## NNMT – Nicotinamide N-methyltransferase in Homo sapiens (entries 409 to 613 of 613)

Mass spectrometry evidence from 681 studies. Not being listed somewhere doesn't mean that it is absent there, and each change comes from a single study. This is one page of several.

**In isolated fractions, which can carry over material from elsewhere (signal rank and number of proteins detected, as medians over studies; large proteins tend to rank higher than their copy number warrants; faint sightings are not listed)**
- ascites, extracellular vesicles [rank 320 of 2900 (1 study)]
- brain microvascular endothelial cells, extracellular vesicles [rank 330 of 2900 (1 study)]
- SiHa cells, cytoplasm [rank 310 of 2200 (1 study)]
- virions (Human betaherpesvirus 5 with Homo sapiens) [rank 350 of 2300 (2 studies, 210 to 490)]
- pancreatic stellate cells, culture medium [rank 350 of 2100 (1 study)]
- glioblastoma cells, mitochondria-associated membranes [rank 680 of 7500 (1 study)]
- MDA-MB-231 cells, cytosol [rank 530 of 4200 (1 study)]
- myotubes, culture medium [rank 410 of 2500 (1 study)]
- MCF10A cells, extracellular vesicles [rank 380 of 2100 (1 study)]
- HUVEC, extracellular matrix deposit [rank 360 of 1700 (1 study)]
- lung, soluble fraction [rank 460 of 2300 (1 study)]
- trophectoderm stem cells, extracellular vesicles [rank 460 of 2300 (1 study)]
- liver, RIPA-soluble fraction [rank 470 of 2200 (1 study)]
- pancreatic ductal adenocarcinoma cells, secretome [rank 550 of 3100 (1 study)]
- fibroblasts, cytosol [rank 790 of 6100 (1 study)]
- fibroblasts, cytosol (Homo sapiens with Murine respirovirus) [rank 830 of 5900 (1 study)]
- liver, low-speed pellet [rank 720 of 3600 (1 study)]
- U2OS cells, mitochondria-enriched membranes [rank 810 of 3900 (1 study)]
- fibroblasts, mitochondria-enriched membranes [rank 740 of 3100 (1 study)]
- U2OS cells, nucleus [rank 750 of 3100 (1 study)]
- Jurkat cells, extracellular vesicles [rank 830 of 3600 (1 study)]
- liver, microsomes [rank 870 of 3800 (1 study)]
- ASC52telo cells, extracellular vesicles [rank 870 of 3700 (1 study)]
- engineered vascular tissue, ECM-enriched extract (guanidine) [rank 1500 of 7800 (1 study)]
- amniotic fluid, extracellular vesicles [rank 980 of 3400 (1 study)]
- A549 cells, late endosomes (Homo sapiens with Influenza A virus) [rank 1800 of 7200 (1 study)]
- IMR-90 cells, insoluble fraction [rank 1900 of 7300 (1 study)]

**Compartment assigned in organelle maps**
- cytosol [U2OS cells, HFFF2 cells, SGBS adipocytes, SGBS preadipocytes, CFBE41o- cells, A549 cells]

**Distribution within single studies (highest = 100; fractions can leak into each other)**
- biliary tract cancer cell lines 100, thyroid cancer cells 87, kidney cancer cell lines 80, pleura cancer cell lines 78, down to endometrium cancer cell lines 4
- BT-549 cells 100, HCC70 cells 30, HCC1954 cells 25, HCC1937 cells 19, down to MCF7 cells 9
- MDA-MB-157 cells 100, SUM149PT cells 90, BT-20 cells 40, HCC1143 cells 20, down to T47D cells 15
- BT-549 cells 100, MDA-MB-231 cells 26, HCC1937 cells 12, MDA-MB-453 cells 9, down to MDA-MB-468 cells 7
- hepatocytes 100, hepatic stellate cells 23, liver sinusoidal endothelial cells 4, Kupffer cells 2
- foreskin fibroblasts 100, induced pluripotent stem cells 10, embryoid bodies 8
- foreskin fibroblasts 100, embryoid bodies 15, embryonic stem cells 12
- foreskin fibroblasts 100, embryoid bodies 15, embryonic stem cells 13
- ACHN cells 100, Caki-1 cells 44, ECRF24 cells 31, A-498 cells 15, down to Caki-2 cells 2
- RPMI-7951 cells 100, A375 cells 64, SK-MEL-3 cells 61, G-361 cells 8, down to SH-4 cells 1
- KYSE-270 cells 100
- foreskin fibroblasts 100, 2102Ep cells 3
- iPSC-derived endothelial cells 100, HUVEC 47
- fractions of trophectoderm stem cells: whole 100, extracellular vesicles 71, nanovesicles 16
- SK-N-AS cells 100, HEK293T cells 72, CAL-33 cells 64, Jurkat cells 43
- U2OS cells 100, RPE1 cells 10, HEK293T cells 3, HCT116 cells 2
- SNU-182 cells 100, PH5CH hepatocytes 49, SNU-387 cells 39, HLF cells 9, down to HuH-6 cells 1
- NCI-H1975 cells 100, LPS141 cells 80, SK-MEL-147 cells 52, BLM cells 51, down to K562 cells 3
- cancer-associated fibroblasts culture medium 100, lung cancer cell lines culture medium 95, colorectal cancer cell lines culture medium 62, pancreatic cancer cell lines culture medium 42
- SNU-182 cells 100, PH5CH-LTm cells 62, PH5CH cells 49, PH5CM-LTb1 cells 42, down to Huh-6 cells 1
- NCI-H1437 cells culture medium 100, NCI-H23 cells culture medium 31, NCI-H1975 cells culture medium 20
- GIN31 cells 100, astrocytes 36, GIN28 cells 36, GIN8 cells 34
- GIN31 cells membranes 100, GIN28 cells membranes 48, GIN8 cells membranes 44, astrocytes membranes 38
- pancreatic stellate cells 100, PANC-1 and stellate cell co-culture 33
- SK-OV-3 cells 100, CaOV3 cells 72, JHOC-5 cells 60, KURAMOCHI cells 3, down to OVSAHO cells 2
- gastric tumor stroma 100, gastric tumor tissue immune cells 25, gastric tumor tissue 11
- K562 cells 100, MOLM-16 cells 38
- MCF10A cells 100, BT-549 cells 91, MDA-MB-231 cells 14

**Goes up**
- CR-1-31-B (10 nM, 36 h) vs DMSO, in human A375 melanoma cells: 2× (n=4)
- CR-1-31-B (10 nM, 36 h) vs DMSO, in BRAF-inhibitor-resistant human A375R melanoma cells selected with PLX4032: 1.6× (n=4)
- BRAF-inhibitor-resistant A375R vs parental A375, both DMSO-treated, in BRAF-inhibitor-resistant human A375R melanoma cells selected with PLX4032 vs human A375 melanoma cells: 2.5× (n=4)
- MDM2 knockout vs non-targeting control, both infected with SARS-CoV-2, in human A549 lung adenocarcinoma cells expressing ACE2 and H2B-mRFP, infected with SARS-CoV-2: 1.5× (n=4)
- dexamethasone (1 µM, 48 h) vs untreated, in human A549 lung adenocarcinoma cells: 3.6× (n=4)
- SARS-CoV-2 infection (24 h) vs mock, in human A549-ACE2 cells: 3.2× (n=4)
- SARS-CoV-2 infection (24 h) vs uninfected, in human A549-ACE2 cells: 1.3× (n=2)
- LPS (24 h) vs untreated, in differentiated polarized monolayers of human ARPE-19 cells: 1.6× (n=3)
- Crohn's disease affected area vs control, in ascending colon biopsies from pediatric patients: 9.7× (n=32)
- ulcerative colitis affected area vs control, in ascending colon biopsies from pediatric patients: 14× (n=30)
- interferon-gamma vs untreated, in immortalized fetal human astrocytes (SV40): 1.7× (n=3)
- CHIR99021 plus IFN-gamma vs untreated, in concentrated conditioned medium of human bone marrow-derived multipotent stromal cells cultured in serum-free medium: 1.7× (n=4)
- interferon gamma vs untreated, in cultured human brain endothelial cells: 2× (n=3)
- triple-negative breast tumor vs matched adjacent non-tumor tissue, in surgically resected breast tissue from patients with triple-negative breast cancer: 2.8× (n=9)
- TNFa-mix vs untreated, in human Caco-2 cells: quantified only in TNFa-mix (n=6)
- SARS-CoV-2 infection (24 h) vs mock, in human Calu-3 cells: 2× (n=3)
- ancestral SARS-CoV-2 (7 days) vs UV-inactivated ancestral virus, in human Calu-3 lung adenocarcinoma cells: 1.3× (n=3)
- ancestral SARS-CoV-2 (7 days) vs not infected, in human Calu-3 lung adenocarcinoma cells: 1.5× (n=3)
- alpha variant SARS-CoV-2 (7 days) vs not infected, in human Calu-3 lung adenocarcinoma cells: 1.5× (n=3)
- primary colorectal cancer tumour vs normal colon tissue, in formalin-fixed paraffin-embedded tissue from colorectal cancer patients: 8× (n=16)
- primary colorectal carcinoma vs normal adjacent mucosa, in colon tissue of patients with metastatic colorectal cancer: 4.1× (n=4)
- colorectal cancer tumor vs adjacent normal tissue, in colon tissue from colorectal cancer patients: 2.4× (n=45)
- inflamed Crohn's disease vs non-IBD control, in colon mucosa from surgical resections of humans: 3.9× (n=8)
- colorectal cancer vs adenoma, in colorectal carcinoma tissue vs colorectal adenoma tissue: 2.2× (n=30)
- colorectal adenocarcinoma vs matched benign colonic mucosa, in colorectal adenocarcinoma tissue of colorectal cancer patients vs colonic mucosa of colorectal cancer patients: 16× (n=15)
- 1% O2 vs 20% O2 for 7 days, in primary human coronary artery endothelial cells cultured for 7 days: 1.6× (n=5)
- Torin vs DMSO, in cultured human cells (FamC set): 1.4× (n=4)
- neoplastic parenchyma vs histologically healthy acinar parenchyma, in microdissected parenchymal regions of pancreas from pancreatic ductal adenocarcinoma patients: 1.9× (n=9)
- invasive carcinoma vs FOXJ1-negative epithelium, in laser-microdissected epithelial cells from human fallopian tube lesions and high-grade serous carcinoma: 3.2× (n=6)
- differentiated glioma cells vs glioma stem-like cells, in conditioned medium of patient-derived human glioblastoma cell lines MGG4, MGG6 and MGG8: quantified only in differentiated cells (n=3)
- hydrocortisone (2.75 µM, 48 h) vs vehicle, in human H1944 lung adenocarcinoma cells grown after hormone deprivation: 2.2× (n=3)
- hydrocortisone (2.75 µM, 48 h) vs vehicle, in human H1975 lung adenocarcinoma cells grown after hormone deprivation: 2.8× (n=3)
- gefitinib-resistant HCC827/GR vs parental HCC827, in human HCC827 lung adenocarcinoma cells: 42× (n=3)
- 10 µM tebufenpyrad (24 h) vs DMSO solvent control, in culture medium of differentiated human HepaRG cells: 3.2× (n=3)
- follistatin vs untreated, in human embryonic stem cell-derived skeletal muscle myotubes (GENEA016 line) differentiated in culture: 1.7× (n=3)
- ionizing radiation-induced senescence vs proliferating cells, in human hTERT RPE-1 retinal pigment epithelial cells: 3.8× (n=4)
- dengue virus 2 infection vs mock, in empty-vector control cells, in human Huh7.5 hepatoma cells transduced with lentivirus: quantified only in control DENV (n=5)
- ulcer edge vs paired non-involved tissue, in ileal biopsies from patients with Crohn's disease: 2.3× (n=8)
- Inflachromene (5 days) vs untreated, in proliferative early-passage human IMR90 lung fibroblasts: 1.7× (n=3)
- DMAG-17 (3 days) vs untreated, in proliferative early-passage human IMR90 lung fibroblasts: 1.8× (n=3)
- serum starvation (0.01% FBS, 1 day) vs complete medium, in proliferative early-passage human IMR90 lung fibroblasts: 3.1× (n=3)
- replicative senescence vs proliferative cells, in human IMR90 lung fibroblasts: 1.8× (n=4)
- replicative senescence vs proliferative, both treated with 8 uM Bortezomib for 4 h, in human IMR90 lung fibroblasts: 1.6× (n=4)
- TNFα and IL-1β stimulation (14 days) vs unstimulated, in small extracellular vesicles from the supernatant of human iPSC-derived astrocytes: 2.2× (n=5)
- chronic BRAF-inhibitor resistant vs parental, both DMSO-treated, in human K029A melanoma cells: 13× (n=3)
- imatinib-resistant ImR vs parental K562, both drug-free, in human K562 chronic myeloid leukemia cells and their imatinib-resistant derivative ImR: 2.8× (n=4)
- aortic valve stenosis vs mitral valve regurgitation, in left ventricular myocardial tissue of human adults: 1.9× (n=17)
- severe alcohol-related hepatitis vs healthy liver, in RIPA-soluble protein fraction of human liver tissue: 2.4× (n=11)
- alcohol-related cirrhosis vs healthy liver, in RIPA-soluble protein fraction of human liver tissue: 1.8× (n=11)
- autoimmune hepatitis vs metabolic dysfunction-associated steatotic liver disease, in liver tissue of adults: 2.3× (n=15)
- lung tumor vs normal tumor-adjacent tissue, in lung tissue of non-small cell lung cancer patients: 2.2× (n=25)
- interferon gamma vs untreated, in cultured human lung endothelial cells: 2× (n=3)
- 25% cell-free amniotic fluid vs none, both with TGFb, in human LX2 hepatic stellate cells: 1.5× (n=3)
- TGF-β1 vs untreated, in human LX-2 hepatic stellate cell line lysates: 2× (n=6)
- palbociclib (7 days) vs DMSO, in serum-containing medium, in human MDA-MB-231 breast cancer cells: 3.5× (n=2)
- palbociclib (7 days) vs DMSO, serum-free medium for the last 24 h, in human MDA-MB-231 breast cancer cells: 4× (n=3)
- PMA (96 h) vs untreated, in human MO3.13 oligodendroglial cell line: 1.8× (n=3)
- baicalein vs control, both stimulated with TGF-β1, in human MRC-5 lung fibroblast cells: 2.2× (n=3)
- IFN-γ (24 h) vs no IFN-γ, both with PTP4A1 siRNA, in human NCI-H1944 lung adenocarcinoma cells: 1.4× (n=3)
- IFN-γ (48 h) vs no IFN-γ, both with PTP4A1 siRNA, in human NCI-H1944 lung adenocarcinoma cells: 1.3× (n=3)
- BCL2 inhibitor (72 h) vs DMSO, in human high-grade serous ovarian cancer cells: 2.5× (n=3)
- pancreatic ductal adenocarcinoma vs normal, in formalin-fixed paraffin-embedded pancreas tissue from people: 35× (n=9)
- day 59 duct-like organoids vs day 13 pancreatic progenitors, in pancreatic cells differentiated in vitro from human embryonic stem cell line HUES8: 13× (n=3)
- 5 uM brequinar (7 days) vs DMSO, in human PaTu-8902 pancreatic cancer cells: 2.2× (n=3)
- long-term zinc treatment vs untreated, in human PC-3 prostate cancer cells: 2.4× (n=3)
- compound T (48 h) vs DMSO, in human PC3 cells: 2.1× (n=3)
- signet ring carcinoma cells vs non-cancerous epithelial cells, in laser-microdissected cells from formalin-fixed prostate tissue of a patient with signet ring cell carcinoma: 2.8× (n=3)
- doxycycline-induced EWSR1-FLI1 knockdown vs untreated, in human RD-ES Ewing sarcoma cells with doxycycline-inducible EWSR1-FLI1 shRNA: 1.6× (n=3)
- day 18 vs day 0 of neuronal induction, 2D culture, in human ReNcell neural stem cells differentiated into neurons: 1.6× (n=2)
- palbociclib 6 days vs 2 days, in human RPE1 cells arrested in G1 with palbociclib: 1.6× (n=3)
- KSFM vs MEM culture medium in RWPE-1 cells, in human RWPE-1 benign prostate epithelial cells: 1.5× (n=3)
- 10 µM TBBPA vs DMSO (8 days), in in vitro differentiated human SGBS adipocytes: 1.6× (n=4)
- retinoic acid in 10% FBS for 6 days vs undifferentiated, in human SH-SY5Y neuroblastoma cells: 3× (n=3)
- differentiation for 10 days vs undifferentiated, wild type, in human SH-SY5Y neuroblastoma cells: 3.6× (n=3)
- 3D culture vs 2D culture, in human SK-HEP-1 hepatocellular carcinoma cells: 1.5× (n=4)
- 7 days after wounding vs 1 day after wounding, in full-thickness skin biopsies from leg wounds of healthy older adults: 2.2× (n=14)
- temozolomide for 10 days vs untreated, in human U251 glioblastoma cells under continuous temozolomide treatment: 1.5× (n=5)
- temozolomide for 13 days vs untreated, in human U251 glioblastoma cells under continuous temozolomide treatment: 2.1× (n=5)
- TBXT-inhibiting DARPin D4 vs control DARPin E3_5, both with non-targeting sgRNA, in human UM-Chor1 chordoma cells expressing Cas9: 2.1× (n=3)
- TBXT-inhibiting DARPin D4 vs control DARPin E3_5, both with IGFBP3 knockout, in human UM-Chor1 chordoma cells expressing Cas9: 2× (n=3)
- stage T2-T3 grade 3 vs stage Ta grade 1 tumours, in urothelial bladder cancer tissue from patients: 14× (n=6)

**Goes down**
- 22Rv1 prostate cancer cells vs benign RWPE-1 cells, both in MEM, in human 22Rv1 prostate cancer cells vs human RWPE-1 benign prostate epithelial cells: quantified only in RWPE-1 MEM (n=3)
- dBET6-resistant vs parental, in human A1847 ovarian cancer cells: 39× (n=4)
- bleomycin (60 ug/mL, 72 h) vs DMSO control, in human A549 lung adenocarcinoma cells: 1.6× (n=5)
- adrenocortical tumour vs normal adrenal tissue, in adrenal gland tissue from children: 1.9× (n=32)
- HIV-1 and SARS-CoV-2 co-infection vs mock, in primary human brain astrocytes cultured from healthy cortical tissue: 1.5× (n=3)
- atheromatous plaque vs healthy artery, in human carotid artery tissue: quantified only in Healthy (n=5)
- Plasmax vs DMEM culture medium, in human CRL-1620 brain cancer cells: 1.5× (n=3)
- Plasmax vs EMEM culture medium, in human CRL-1620 brain cancer cells: 1.9× (n=3)
- PIM3 overexpression vs empty vector control, in stably transduced human cultured cells: 2.1× (n=3)
- rosiglitazone vs solvent control, in adipocytes differentiated in culture from stromal vascular fraction cells of human subcutaneous adipose tissue: 1.7× (n=7)
- YRDC knockdown vs control knockdown, both in high threonine medium, in human GSC456 glioblastoma stem cells: 2.8× (n=4)
- HCMV infection (48 h) vs mock, in wild-type cells, in human HFF-1 foreskin fibroblasts: 1.7× (n=4)
- HCMV infection (72 h) vs mock, in wild-type cells, in human HFF-1 foreskin fibroblasts: 2.8× (n=4)
- HCMV infection (72 h) vs mock, in ZAP knockout cells, in human HFF-1 foreskin fibroblasts: 2.1× (n=4)
- MG132 (from 2 h after infection) vs no MG132, in vaccinia virus infection at 12 h, in human HFFF-TERT fibroblasts: 1.6× (n=3)
- iPSC 201B7 vs parental dermal fibroblasts, in human induced pluripotent stem cells 201B7 vs human dermal fibroblasts HDF1388 in culture: quantified only in Fibroblasts (n=3)
- activation for 6 h vs unstimulated, in human Jurkat T cells: 2.6× (n=3)
- activation for 18 h vs unstimulated, in human Jurkat T cells: 11× (n=3)
- pitavastatin (24 h) vs DMSO, in BRAF-inhibitor resistant cells, in human K029A melanoma cells: 1.3× (n=3)
- differentiation day 3 (72 h) vs proliferating myoblasts (day -1), in immortalized human KM155C25 skeletal muscle satellite cells: 1.5× (n=3)
- differentiation day 4 (96 h) vs proliferating myoblasts (day -1), in immortalized human KM155C25 skeletal muscle satellite cells: 1.7× (n=3)
- hepatocellular carcinoma tumor vs adjacent non-tumor tissue, in liver tissue from patients with hepatocellular carcinoma: 3.5× (n=124)
- hepatocellular carcinoma tumor vs matched adjacent non-tumor tissue, in liver tissue of hepatocellular carcinoma patients: 1.8× (n=8)
- lymphocyte-rich hepatocellular carcinoma vs adjacent normal tissue, in formalin-fixed paraffin-embedded liver tissue from patients with hepatocellular carcinoma: 2.5× (n=13)
- hepatocellular carcinoma tumor vs adjacent non-tumorous liver, in immune cell-depleted cell pellets (tumor, hepatocyte and stromal cells) from liver tissue of patients with hepatocellular carcinoma: 2.7× (n=29)
- LNCaP prostate cancer cells vs benign RWPE-1 cells, both in MEM, in human LNCaP prostate cancer cells vs human RWPE-1 benign prostate epithelial cells: quantified only in RWPE-1 MEM (n=3)
- squamous cell carcinoma vs adenocarcinoma, in primary non-small cell lung tumours from patients: 1.8× (n=24)
- MDA-MB-231 triple-negative breast cancer cells vs non-tumorigenic MCF-10A cells, in human MDA-MB-231 breast cancer cells vs human MCF-10A breast epithelial cells: 7× (n=9)
- wild-type CXCR4 overexpression vs control, in human MDA-MB-231 breast cancer cells: 2× (n=3)
- IGF1 supplementation vs none, day 5 of differentiation, in primary human myotubes differentiated in culture from skeletal muscle myoblasts in serum-free medium: 1.6× (n=4)
- PC3 prostate cancer cells vs benign RWPE-1 cells, both in MEM, in human PC3 prostate cancer cells vs human RWPE-1 benign prostate epithelial cells: 10× (n=3)
- day 18 vs day 0 of neuronal induction, 3D culture, in human ReNcell neural stem cells differentiated into neurons: 1.7× (n=2)
- enlarged cells vs contact-inhibited cells, both in palbociclib for 6 days, in human RPE1 cells arrested in G1 with palbociclib: 1.5× (n=3)
- rosiglitazone vs DMSO (8 days), in in vitro differentiated human SGBS adipocytes: 1.7× (n=3)
- 10 µM TBBPS vs DMSO (8 days), in in vitro differentiated human SGBS adipocytes: 1.5× (n=4)
- differentiated vs undifferentiated, wild type, in human SH-SY5Y neuroblastoma cells: 9.4× (n=3)
- 3% FBS vs 10% FBS, both with retinoic acid for 6 days, in human SH-SY5Y neuroblastoma cells: 3.4× (n=3)
- 500 nM decitabine vs untreated, in human SKOV3-IP1 ovarian cancer cells: 2× (n=3)
- leiomyosarcoma vs undifferentiated pleomorphic sarcoma, in formalin-fixed paraffin-embedded soft tissue sarcoma tumours from patients: 1.6× (n=10)
- MZ1-resistant vs parental, in human SUM159 breast cancer cells: 1.9× (n=4)
- 1 µM L41 (72 h) vs untreated, in human U251 glioblastoma cells: 1.7× (n=3)
- 10 µM L41 (72 h) vs untreated, in human U251 glioblastoma cells: 2.5× (n=3)
- miR-141 overexpression vs scrambled control, in human WPMY-1 prostate stromal cells: 1.8× (n=3)

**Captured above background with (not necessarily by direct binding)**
- extracellular vesicles vs conditioned medium, in extracellular vesicles from primary human dermal fibroblasts cultured in serum-free medium vs conditioned medium of primary human dermal fibroblasts cultured in serum-free medium: quantified only in DF vesicles (n=3)
- TurboID-PML wild type vs TurboID alone, in streptavidin pull-downs from human U2OS cell lines stably expressing TurboID constructs: quantified only in PML WT (n=3)
- TurboID-PML 3MAS mutant vs TurboID alone, in streptavidin pull-downs from human U2OS cell lines stably expressing TurboID constructs: quantified only in PML 3MAS (n=3)
- TurboID-PML wild type vs TurboID alone, both with arsenic trioxide, in streptavidin pull-downs from human U2OS cell lines stably expressing TurboID constructs: quantified only in PML WT ATO (n=3)

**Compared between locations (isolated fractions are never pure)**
- embryonal carcinoma cells vs foreskin fibroblasts, in Homo sapiens: 24× lower (n=3)
- primary adipocytes vs stromal vascular fraction, in Homo sapiens: 1.6× higher (n=7)
- immune-enriched vs tumor-enriched cellular neighborhood, in archival FFPE triple-negative breast cancer tissue, laser-microdissected cellular neighborhoods: 3.3× lower (n=4)
- embryonic stem cells vs foreskin fibroblasts, in Homo sapiens: quantified only in Fibroblasts (n=3)
- epithelium overlying fibroblastic foci vs IPF alveoli, in laser-capture microdissected formalin-fixed lung tissue from humans: 2.9× lower (n=11)
- fibroblastic focus vs adjacent alveoli, in Homo sapiens: 3.1× higher (n=6)
- fibroblasts vs iPSCs, in Homo sapiens: 10× higher (n=3)
- foreskin fibroblasts vs H9 embryonic stem cells, in Homo sapiens: 8.4× higher (n=3)
- foreskin fibroblasts vs HS980 embryonic stem cells, in Homo sapiens: 8× higher (n=3)
- nuclear vs cytoplasmic fraction, mock-infected, in Homo sapiens foreskin fibroblasts: 20× lower (n=3)
- tumor cell regions vs cancer-associated fibroblast regions, in Homo sapiens: 6.3× lower (n=3)
- red HAVOC partition vs bulk section, in FFPE IDH-wild-type glioblastoma tissue sections: 2.8× lower (n=3)
- yellow vs red HAVOC partition, in FFPE IDH-wild-type glioblastoma tissue sections: 7.4× higher (n=3)
- immortalized HCMEC/D3 cells vs primary HBMVEC, in Homo sapiens: 1.8× lower (n=3)
- hepatic stellate cells vs hepatocytes, in Homo sapiens: 4× lower (n=3)
- HepG2 cells vs PH5CH hepatocytes, in Homo sapiens: 180× lower (n=3)
- HLE cells vs PH5CH hepatocytes, in Homo sapiens: 6.3× lower (n=3)
- KURAMOCHI vs CAOV3 cells, in Homo sapiens: 23× lower (n=6)
- liver sinusoidal endothelial cells vs hepatocytes, in Homo sapiens: 16× lower (n=3)
- stroma vs tumor epithelium, in Homo sapiens: 2.9× higher (n=15)
- extruded nanovesicles vs whole cell lysate, in Homo sapiens trophectoderm stem cells: 7× lower (n=5)